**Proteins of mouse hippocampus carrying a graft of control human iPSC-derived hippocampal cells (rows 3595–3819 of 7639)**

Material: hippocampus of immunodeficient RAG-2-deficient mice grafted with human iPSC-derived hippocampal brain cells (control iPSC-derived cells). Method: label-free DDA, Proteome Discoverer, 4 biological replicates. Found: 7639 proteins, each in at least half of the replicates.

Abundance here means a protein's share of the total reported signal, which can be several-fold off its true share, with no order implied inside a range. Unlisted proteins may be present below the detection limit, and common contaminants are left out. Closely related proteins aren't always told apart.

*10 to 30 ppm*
• Mth938 domain-containing protein (AAMDC) from Homo sapiens
• Alanyl-tRNA editing protein Aarsd1 (AARSD1) from Homo sapiens
• Tyrosine-protein kinase ABL2 (ABL2) from Homo sapiens
• 3-ketoacyl-CoA thiolase, mitochondrial (Acaa2) from Mus musculus
• Acyl-coenzyme A thioesterase 9, mitochondrial (Acot9) from Mus musculus
• Medium-chain acyl-CoA ligase ACSF2, mitochondrial (Acsf2) from Mus musculus
• Actin-related protein 3 (Actr3) from Mus musculus
• Adenylosuccinate lyase (ADSL) from Homo sapiens
• 1-acyl-sn-glycerol-3-phosphate acyltransferase epsilon (AGPAT5) from Homo sapiens
• Apoptosis-inducing factor 1, mitochondrial (Aifm1) from Mus musculus
• Aldo-keto reductase family 1 member B10 (AKR1B10) from Homo sapiens
• Delta-aminolevulinic acid dehydratase (Alad) from Mus musculus
• CD166 antigen (Alcam) from Mus musculus
• Apolipoprotein L2 (APOL2) from Homo sapiens
• DCC-interacting protein 13-beta (APPL2) from Homo sapiens
• Rho GTPase-activating protein 12 (ARHGAP12) from Homo sapiens
• BRISC and BRCA1-A complex member 1 (BABAM1) from Homo sapiens
• Branched-chain-amino-acid aminotransferase, cytosolic (Bcat1) from Mus musculus
• 2-oxoisovalerate dehydrogenase subunit beta, mitochondrial (BCKDHB) from Homo sapiens
• BolA-like protein 2 (BOLA2) from Homo sapiens
• Voltage-dependent P/Q-type calcium channel subunit alpha-1A (CACNA1A) from Homo sapiens
• Voltage-dependent R-type calcium channel subunit alpha-1E (Cacna1e) from Mus musculus
• Voltage-dependent calcium channel subunit alpha-2/delta-1 (Cacna2d1) from Mus musculus
• Multifunctional protein CAD (CAD) from Homo sapiens
• Cell adhesion molecule 1 (Cadm1) from Mus musculus
• Calcium-dependent secretion activator 1 (Cadps) from Mus musculus
• Cullin-associated NEDD8-dissociated protein 2 (CAND2) from Homo sapiens
• Macrophage-capping protein (CAPG) from Homo sapiens
• F-actin-uncapping protein LRRC16A (CARMIL1) from Homo sapiens
• Catalase (Cat) from Mus musculus
• Coiled-coil domain-containing protein 50 (CCDC50) from Homo sapiens
• CD276 antigen (CD276) from Homo sapiens
• Serine/threonine-protein kinase MRCK alpha (CDC42BPA) from Homo sapiens
• Cadherin-4 (CDH4) from Homo sapiens
• Cyclin-dependent kinase 14 (CDK14) from Homo sapiens
• Centromere protein V (CENPV) from Homo sapiens
• Charged multivesicular body protein 1b (CHMP1B) from Homo sapiens
• Charged multivesicular body protein 2a (CHMP2A) from Homo sapiens
• Charged multivesicular body protein 3 (CHMP3) from Homo sapiens
• N-chimaerin (CHN1) from Homo sapiens
• H(+)/Cl(-) exchange transporter 3 (Clcn3) from Mus musculus
• Putative lipid scramblase CLPTM1 (CLPTM1) from Homo sapiens
• Clustered mitochondria protein homolog (Cluh) from Mus musculus
• Clavesin-2 (CLVS2) from Homo sapiens
• Citramalyl-CoA lyase, mitochondrial (Clybl) from Mus musculus
• Contactin-associated protein 1 (Cntnap1) from Mus musculus
• Catechol O-methyltransferase (COMT) from Homo sapiens
• COP9 signalosome complex subunit 4 (COPS4) from Homo sapiens
• Ubiquinone biosynthesis monooxygenase COQ6, mitochondrial (COQ6) from Homo sapiens
• Ubiquinone biosynthesis protein COQ9, mitochondrial (Coq9) from Mus musculus
• Copine-6 (Cpne6) from Mus musculus
• Lambda-crystallin homolog (Cryl1) from Mus musculus
• Catenin delta-2 (Ctnnd2) from Mus musculus
• Src substrate cortactin (Cttn) from Mus musculus
• Protein CutA (CUTA) from Homo sapiens
• Cytochrome b5 (Cyb5a) from Mus musculus
• CXXC motif containing zinc binding protein (CZIB) from Homo sapiens
• Diacylglycerol kinase gamma (Dgkg) from Mus musculus
• Dehydrogenase/reductase SDR family member 7 (DHRS7) from Homo sapiens
• Disco-interacting protein 2 homolog A (DIP2A) from Homo sapiens
• H/ACA ribonucleoprotein complex subunit DKC1 (DKC1) from Homo sapiens
• DnaJ homolog subfamily A member 3, mitochondrial (Dnaja3) from Mus musculus
• Dedicator of cytokinesis protein 9 (DOCK9) from Homo sapiens
• Dual specificity protein phosphatase 3 (Dusp3) from Mus musculus
• Cytoplasmic dynein 1 light intermediate chain 1 (Dync1li1) from Mus musculus
• Ethylmalonyl-CoA decarboxylase (ECHDC1) from Homo sapiens
• Enhancer of mRNA-decapping protein 3 (EDC3) from Homo sapiens
• Elongation factor 1-gamma (Eef1g) from Mus musculus
• Egl nine homolog 1 (EGLN1) from Homo sapiens
• Elongator complex protein 1 (ELP1) from Homo sapiens
• Endoplasmic reticulum membrane protein complex subunit 7 (Emc7) from Mus musculus
• Ena/VASP-like protein (EVL) from Homo sapiens
• Exocyst complex component 6 (EXOC6) from Homo sapiens
• Fatty acid-binding protein, brain (Fabp7) from Mus musculus
• Fatty acid-binding protein 9 (Fabp9) from Mus musculus
• FAS-associated factor 1 (FAF1) from Homo sapiens
• Protein FAM131B (FAM131B) from Homo sapiens
• Protein FAM171B (FAM171B) from Homo sapiens
• Four and a half LIM domains protein 2 (FHL2) from Homo sapiens
• Acidic fibroblast growth factor intracellular-binding protein (FIBP) from Homo sapiens
• Glucosamine-6-phosphate deaminase 2 (GNPDA2) from Homo sapiens
• Glypican-1 (Gpc1) from Mus musculus
• Glycogen synthase kinase-3 alpha (GSK3A) from Homo sapiens
• Hydroxyacylglutathione hydrolase, mitochondrial (Hagh) from Mus musculus
• HBS1-like protein (HBS1L) from Homo sapiens
• 3-hydroxyisobutyryl-CoA hydrolase, mitochondrial (Hibch) from Mus musculus
• Non-histone chromosomal protein HMG-14 (HMGN1) from Homo sapiens
• Heterogeneous nuclear ribonucleoprotein A0 (Hnrnpa0) from Mus musculus
• HCLS1-binding protein 3 (HS1BP3) from Homo sapiens
• Heparan sulfate 2-O-sulfotransferase 1 (Hs2st1) from Mus musculus
• Iduronate 2-sulfatase (IDS) from Homo sapiens
• E3 ubiquitin-protein ligase KCMF1 (KCMF1) from Homo sapiens
• Alpha-ketoglutarate dehydrogenase component 4 (Kgd4) from Mus musculus
• KH domain-containing, RNA-binding, signal transduction-associated protein 1 (Khdrbs1) from Mus musculus
• Kinase D-interacting substrate of 220 kDa (KIDINS220) from Homo sapiens
• Laminin subunit beta-1 (LAMB1) from Homo sapiens
• LIM domain and actin-binding protein 1 (LIMA1) from Homo sapiens
• Phosphatidate phosphatase LPIN2 (LPIN2) from Homo sapiens
• Limbic system-associated membrane protein (Lsamp) from Mus musculus
• U6 snRNA-associated Sm-like protein LSm8 (Lsm8) from Mus musculus
• Lymphocyte antigen 6H (Ly6h) from Mus musculus
• Matrin-3 (Matr3) from Mus musculus
• Enoyl-[acyl-carrier-protein] reductase, mitochondrial (Mecr) from Mus musculus
• Large ribosomal subunit protein bL19m (MRPL19) from Homo sapiens
• Large ribosomal subunit protein uL22m (MRPL22) from Homo sapiens
• Large ribosomal subunit protein bL9m (MRPL9) from Homo sapiens
• Small ribosomal subunit protein mS22 (MRPS22) from Homo sapiens
• DNA mismatch repair protein Msh2 (MSH2) from Homo sapiens
• Cytochrome b (Mt-Cyb) from Mus musculus
• NADH-ubiquinone oxidoreductase chain 1 (MT-ND1) from Homo sapiens
• Metastasis-associated protein MTA1 (MTA1) from Homo sapiens
• Monofunctional C1-tetrahydrofolate synthase, mitochondrial (Mthfd1l) from Mus musculus
• Major urinary protein 1 (Mup1) from Mus musculus
• E3 ubiquitin-protein ligase MYCBP2 (MYCBP2) from Homo sapiens
• MYG1 exonuclease (MYG1) from Homo sapiens
• NAC-alpha domain-containing protein 1 (NACAD) from Homo sapiens
• Nuclear cap-binding protein subunit 1 (NCBP1) from Homo sapiens
• NADH dehydrogenase [ubiquinone] 1 alpha subcomplex assembly factor 3 (NDUFAF3) from Homo sapiens
• LIM zinc-binding domain-containing Nebulette (Nebl) from Mus musculus
• Nidogen-2 (NID2) from Homo sapiens
• NIF3-like protein 1 (Nif3l1) from Mus musculus
• Nuclear migration protein nudC (Nudc) from Mus musculus
• NudC domain-containing protein 1 (NUDCD1) from Homo sapiens
• 5-oxoprolinase (Oplah) from Mus musculus
• Phosphofurin acidic cluster sorting protein 1 (Pacs1) from Mus musculus
• Phosphofurin acidic cluster sorting protein 2 (PACS2) from Homo sapiens
• Protein kinase C and casein kinase substrate in neurons protein 3 (PACSIN3) from Homo sapiens
• Serine/threonine-protein kinase PAK 6 (PAK6) from Homo sapiens
• Pterin-4-alpha-carbinolamine dehydratase (PCBD1) from Homo sapiens
• Protocadherin-9 (PCDH9) from Homo sapiens
• Neuroendocrine convertase 2 (Pcsk2) from Mus musculus
• Prenylcysteine oxidase 1 (Pcyox1) from Mus musculus
• Programmed cell death 6-interacting protein (Pdcd6ip) from Mus musculus
• Pyruvate dehydrogenase phosphatase regulatory subunit, mitochondrial (PDPR) from Homo sapiens
• Peroxisomal membrane protein PEX14 (PEX14) from Homo sapiens
• GPI-anchor transamidase component PIGT (PIGT) from Homo sapiens
• Phosphoinositide 3-kinase regulatory subunit 4 (PIK3R4) from Homo sapiens
• Putative phospholipase B-like 2 (PLBD2) from Homo sapiens
• Phospholipid phosphatase-related protein type 4 (Plppr4) from Mus musculus
• Mitochondrial-processing peptidase subunit alpha (Pmpca) from Mus musculus
• Protein O-linked-mannose beta-1,4-N-acetylglucosaminyltransferase 2 (POMGNT2) from Homo sapiens
• Amidophosphoribosyltransferase (PPAT) from Homo sapiens
• Peptidyl-prolyl cis-trans isomerase H (Ppih) from Mus musculus
• Prickle-like protein 2 (Prickle2) from Mus musculus
• cAMP-dependent protein kinase type II-alpha regulatory subunit (Prkar2a) from Mus musculus
• Phosphoserine phosphatase (PSPH) from Homo sapiens
• Small ribosomal subunit protein mS39 (PTCD3) from Homo sapiens
• Inactive tyrosine-protein kinase 7 (PTK7) from Homo sapiens
• Pumilio homolog 1 (Pum1) from Mus musculus
• Pyrroline-5-carboxylate reductase 2 (Pycr2) from Mus musculus
• Ras-related protein Rab-33A (RAB33A) from Homo sapiens
• Ras-related protein Rab-33B (Rab33b) from Mus musculus
• E3 SUMO-protein ligase RanBP2 (RANBP2) from Homo sapiens
• Ras GTPase-activating protein 1 (RASA1) from Homo sapiens
• Ras GTPase-activating protein nGAP (RASAL2) from Homo sapiens
• RAS guanyl-releasing protein 2 (RASGRP2) from Homo sapiens
• Transcription factor p65 (RELA) from Homo sapiens
• Rho-related GTP-binding protein RhoC (Rhoc) from Mus musculus
• Large ribosomal subunit protein uL4 (Rpl4) from Mus musculus
• Small ribosomal subunit protein uS5 (Rps2) from Mus musculus
• Small ribosomal subunit protein eS27-like (Rps27l) from Mus musculus
• Small ribosomal subunit protein uS14 (Rps29) from Mus musculus
• Ras-related GTP-binding protein B (RRAGB) from Homo sapiens
• Reticulon-4 receptor-like 2 (Rtn4rl2) from Mus musculus
• RNA transcription, translation and transport factor protein (RTRAF) from Mus musculus
• RUS family member 1 (RUSF1) from Homo sapiens
• Histone deacetylase complex subunit SAP18 (SAP18) from Homo sapiens
• Serine--tRNA ligase, cytoplasmic (Sars1) from Mus musculus
• Secretory carrier-associated membrane protein 4 (SCAMP4) from Homo sapiens
• Lysosome membrane protein 2 (SCARB2) from Homo sapiens
• Saccharopine dehydrogenase-like oxidoreductase (Sccpdh) from Mus musculus
• Syndecan-3 (SDC3) from Homo sapiens
• SEC23-interacting protein (SEC23IP) from Homo sapiens
• SERPINE1 mRNA-binding protein 1 (Serbp1) from Mus musculus
• Histone-lysine N-methyltransferase SETD7 (Setd7) from Mus musculus
• Splicing factor 3B subunit 4 (Sf3b4) from Mus musculus
• Leucine-rich repeat protein SHOC-2 (SHOC2) from Homo sapiens
• Serine/threonine-protein kinase SIK3 (Sik3) from Mus musculus
• NAD-dependent protein deacylase sirtuin-5, mitochondrial (SIRT5) from Homo sapiens
• Mitochondrial carnitine/acylcarnitine carrier protein (SLC25A20) from Homo sapiens
• Solute carrier family 25 member 36 (SLC25A36) from Homo sapiens
• Mitochondrial coenzyme A transporter SLC25A42 (Slc25a42) from Mus musculus
• Zinc transporter ZIP6 (SLC39A6) from Homo sapiens
• Choline transporter-like protein 1 (SLC44A1) from Homo sapiens
• Synaptosomal-associated protein 29 (SNAP29) from Homo sapiens
• Spartin (SPART) from Homo sapiens
• Signal peptidase complex subunit 2 (SPCS2) from Homo sapiens
• Mitochondrial inner membrane m-AAA protease component paraplegin (SPG7) from Homo sapiens
• Syntaxin-binding protein 6 (STXBP6) from Homo sapiens
• Synaptopodin (SYNPO) from Homo sapiens
• Synergin gamma (SYNRG) from Homo sapiens
• TGF-beta-activated kinase 1 and MAP3K7-binding protein 1 (TAB1) from Homo sapiens
• Transgelin-2 (Tagln2) from Mus musculus
• Serine/threonine-protein kinase TAO2 (Taok2) from Mus musculus
• TBC1 domain family member 24 (Tbc1d24) from Mus musculus
• Transcription elongation factor A protein 1 (Tcea1) from Mus musculus
• Transcription elongation factor A protein-like 4 (TCEAL4) from Homo sapiens
• Thimet oligopeptidase (Thop1) from Mus musculus
• Mitochondrial import inner membrane translocase subunit Tim29 (TIMM29) from Homo sapiens
• Tubulointerstitial nephritis antigen-like (Tinagl1) from Mus musculus
• Talin-1 (Tln1) from Mus musculus
• Tomoregulin-1 (TMEFF1) from Homo sapiens
• Transmembrane protein 132E (TMEM132E) from Homo sapiens
• Transmembrane protein 263 (TMEM263) from Homo sapiens
• Proton-transporting V-type ATPase complex assembly regulator TMEM9 (TMEM9) from Homo sapiens
• Trimethyllysine dioxygenase, mitochondrial (TMLHE) from Homo sapiens
• Tropomodulin-1 (TMOD1) from Homo sapiens
• Thioredoxin-related transmembrane protein 1 (TMX1) from Homo sapiens
• Mitochondrial import receptor subunit TOM34 (Tomm34) from Mus musculus
• Tropomyosin alpha-4 chain (Tpm4) from Mus musculus
• Tripeptidyl-peptidase 1 (Tpp1) from Mus musculus
• Tripeptidyl-peptidase 2 (Tpp2) from Mus musculus
• Tumor protein p63-regulated gene 1-like protein (TPRG1L) from Homo sapiens
• Tuberin (TSC2) from Homo sapiens
• TSC22 domain family protein 2 (TSC22D2) from Homo sapiens
• Translin-associated protein X (TSNAX) from Homo sapiens
• Tetratricopeptide repeat protein 5 (TTC5) from Homo sapiens
• Twinfilin-1 (Twf1) from Mus musculus
• UTP--glucose-1-phosphate uridylyltransferase (Ugp2) from Mus musculus
• Vesicle-associated membrane protein-associated protein B (Vapb) from Mus musculus
• Synaptic vesicle membrane protein VAT-1 homolog (Vat1) from Mus musculus
• WAS/WASL-interacting protein family member 3 (WIPF3) from Homo sapiens
• Zinc finger and BTB domain-containing protein 18 (ZBTB18) from Homo sapiens
• Zinc finger CCCH-type antiviral protein 1 (ZC3HAV1) from Homo sapiens
• BUB3-interacting and GLEBS motif-containing protein ZNF207 (Znf207) from Mus musculus